## S100a6 – Protein S100 in Cricetulus griseus

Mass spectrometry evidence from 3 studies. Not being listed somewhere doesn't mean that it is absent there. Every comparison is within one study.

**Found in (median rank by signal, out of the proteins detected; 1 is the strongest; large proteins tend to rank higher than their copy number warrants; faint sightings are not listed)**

- CHO cells	no. 33 of 1100 (1 study)
- CHO-K1 cells	no. 220 of 2600 (2 studies, 180 to 260)
- CHO-K1GS cells	no. 2400 of 4700 (1 study)

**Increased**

- non-antibody-producing CHO-K1GS cells grown in shake-flask culture; stationary phase (168 h) vs exponential growth phase (96 h): 1.6x (n=4)